== Saccharomyces cerevisiae Uncharacterized ATP-dependent helicase IRC20 (IRC20) ==

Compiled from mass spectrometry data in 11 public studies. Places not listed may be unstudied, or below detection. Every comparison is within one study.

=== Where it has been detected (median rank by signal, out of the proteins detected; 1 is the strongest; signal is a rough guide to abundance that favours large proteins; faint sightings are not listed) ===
* cultured cells — no. 1900 of 3800 (7 studies, 150 to 2900)

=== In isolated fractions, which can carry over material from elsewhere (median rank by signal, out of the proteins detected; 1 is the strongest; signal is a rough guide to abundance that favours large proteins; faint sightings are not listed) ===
* cultured cells, 24,000 g pellet — no. 140 of 3400 (1 study)
* cultured cells, 78,000 g pellet — no. 150 of 2800 (1 study)
* cultured cells, 12,000 g pellet — no. 210 of 3600 (1 study)
* cultured cells, 6,000 g pellet — no. 230 of 4000 (1 study)
* cultured cells, chromatin — no. 260 of 4300 (2 studies, 110 to 400)
* cultured cells, 1,000 g pellet — no. 380 of 3900 (1 study)
* cultured cells, 3,000 g pellet — no. 400 of 3900 (1 study)
* cultured cells, insoluble fraction — no. 420 of 3300 (1 study)

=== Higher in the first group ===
* mitochondria isolated from Saccharomyces cerevisiae YPH499 cells | 37 °C vs 23 °C in wild type | 1.9-fold (n=4)

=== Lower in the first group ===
* chromatin fraction of alpha-factor G1-arrested Saccharomyces cerevisiae cells | Zeocin vs untreated, in wild-type cells | 2.4-fold (n=3)

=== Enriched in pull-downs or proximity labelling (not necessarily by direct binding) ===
* TAP-tag purifications from Saccharomyces cerevisiae cells vs total protein extract of Saccharomyces cerevisiae cells | Lsm7-TAP pull-down vs total extract | 590-fold (n=3)
* TAP-tag purifications from Saccharomyces cerevisiae cells vs total protein extract of Saccharomyces cerevisiae cells | Pab1-TAP pull-down vs total extract | 2400-fold (n=3)